Escherichia coli argE (Acetylornithine deacetylase)

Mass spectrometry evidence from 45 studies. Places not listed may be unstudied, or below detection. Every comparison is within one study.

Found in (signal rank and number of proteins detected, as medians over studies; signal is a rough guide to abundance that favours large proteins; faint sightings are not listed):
cultured cells (Escherichia coli with Piromyces finnis)  no. 490 of 1600 (1 study)
cultured cells  no. 850 of 1900 (40 studies, middle half 520 to 1100)
biofilm  no. 1000 of 2100 (2 studies, 880 to 1100)
cultured cells (Escherichia coli with Escherichia virus T7)  no. 1400 of 2700 (1 study)
cultured cells (Escherichia coli with Escherichia phage hildybeyeler)  no. 1400 of 2400 (1 study)

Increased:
valine added vs no addition, editing-deficient IleRS [Escherichia coli K-12 cells]: 1.5× (n=4)
norvaline added vs no addition, editing-deficient IleRS [Escherichia coli K-12 cells]: 1.6× (n=4)
early stationary phase vs exponential phase [Escherichia coli K-12 DH5α cells grown in M9LB medium]: 2.1× (n=3)
early stationary phase vs exponential phase [OOPS interphase (protein-RNA adducts) from UV-cross-linked Escherichia coli K-12 DH5α cells grown in M9LB medium]: 2× (n=3)
K4M-derived strains (cnFDH) vs K4e parent (psFDH), during mevalonate production [formatotrophic engineered Escherichia coli strains carrying a mevalonate pathway plasmid, grown on formate and glucose]: 2.1× (n=4)
K4M* strain vs K4e parental strain, during mevalonate production [engineered formatotrophic Escherichia coli K4 strains carrying the mevalonate pathway plasmid]: 1.6× (n=4)
evolved K4Me1 vs K4e parental strain, during mevalonate production [engineered formatotrophic Escherichia coli K4 strains carrying the mevalonate pathway plasmid]: 2.2× (n=4)
evolved K4Me2 vs K4e parental strain, during mevalonate production [engineered formatotrophic Escherichia coli K4 strains carrying the mevalonate pathway plasmid]: 2.1× (n=4)
argR deletion vs wild type, both in glucose [Escherichia coli BW25113 cells grown in M9 minimal medium]: 3.7× (n=3)
argR deletion vs wild type, both in glucose plus L-arginine [Escherichia coli BW25113 cells grown in M9 minimal medium]: 19× (n=3)
argR deletion vs wild type, both in glucose plus casamino acids [Escherichia coli BW25113 cells grown in M9 minimal medium]: 37× (n=3)

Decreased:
90 min outgrowth vs stationary phase (0 min) [Escherichia coli K-12 cells growing in LB]: 3.9× (n=2)
glucose plus L-arginine vs glucose only, wild type [Escherichia coli BW25113 cells grown in M9 minimal medium]: 5× (n=3)
glucose plus casamino acids vs glucose only, wild type [Escherichia coli BW25113 cells grown in M9 minimal medium]: 11× (n=3)
glucose plus L-arginine vs glucose only, strain LY177 [Escherichia coli cells grown in M9 minimal medium]: 4.2× (n=3)
glucose plus casamino acids vs glucose only, strain LY177 [Escherichia coli cells grown in M9 minimal medium]: 9.2× (n=3)